azoR, FMN-dependent NADH:quinone oxidoreductase in Yersinia pestis [Q8ZE60]

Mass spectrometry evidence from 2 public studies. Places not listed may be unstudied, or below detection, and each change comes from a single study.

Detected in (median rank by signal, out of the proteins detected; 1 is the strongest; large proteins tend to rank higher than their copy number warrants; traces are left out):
• flea proventriculus (Yersinia pestis with Xenopsylla cheopis) [rank 760 of 1300 (1 study)]
• cultured cells [rank 1000 of 1600 (1 study)]

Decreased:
• Yersinia pestis KIM10+ grown in LB broth at 37 °C to mid-exponential phase; hdfR deletion vs wild type, grown at 37 °C: 1.5-fold (n=5)